**yjefn3 YjeF N-terminal domain-containing 3, Danio rerio**

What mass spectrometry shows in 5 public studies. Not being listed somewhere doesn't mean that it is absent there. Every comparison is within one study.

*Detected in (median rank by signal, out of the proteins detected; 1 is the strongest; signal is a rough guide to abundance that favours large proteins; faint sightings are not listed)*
- brain [#140 of 800 (1 study)]
- eye [#590 of 2700 (1 study)]
- telencephalon [#420 of 700 (1 study)]
- larva [#2100 of 6000 (1 study)]
- embryo [#4900 of 7700 (1 study)]